Lipase domain-containing protein (Dmel\CG10116), Drosophila melanogaster

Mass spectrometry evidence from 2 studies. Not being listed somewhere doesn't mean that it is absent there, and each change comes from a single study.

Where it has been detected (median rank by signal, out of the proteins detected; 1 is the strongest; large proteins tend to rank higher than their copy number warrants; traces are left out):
midgut [no. 410 of 1400 (1 study)]

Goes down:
dissected guts of adult male Drosophila melanogaster | P. entomophila infection (6 h) vs uninfected | 4.6x (n=5)
dissected guts of adult male Drosophila melanogaster | P. entomophila infection (16 h) vs uninfected | 5.1x (n=5)
dissected guts of adult female Drosophila melanogaster | P. entomophila infection (16 h) vs uninfected | 6.8x (n=5)